# vps-37, Related to yeast Vacuolar Protein Sorting factor, Caenorhabditis elegans [O44158]

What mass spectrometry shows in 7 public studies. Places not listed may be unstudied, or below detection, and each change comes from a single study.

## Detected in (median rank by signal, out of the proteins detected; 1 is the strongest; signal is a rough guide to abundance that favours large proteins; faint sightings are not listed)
whole animal  #2100 of 4300 (1 study)
whole body  #2700 of 5100 (3 studies, 2600 to 3100)
young adult  #3000 of 5400 (1 study)

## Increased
single whole adult Caenorhabditis elegans worms | adult day 10 vs adult day 1 | 2.4x (n=10)
single whole adult Caenorhabditis elegans worms | adult day 5 vs adult day 1 | 2.4x (n=11)
whole L1 larvae of Caenorhabditis elegans (wild type N2) | UV-B (60 mJ/cm2, 6 h) vs mock treatment | 2.2x (n=5)
whole adult C. elegans worms | day 5 vs day 1 of adulthood, wild type | 1.6x (n=4)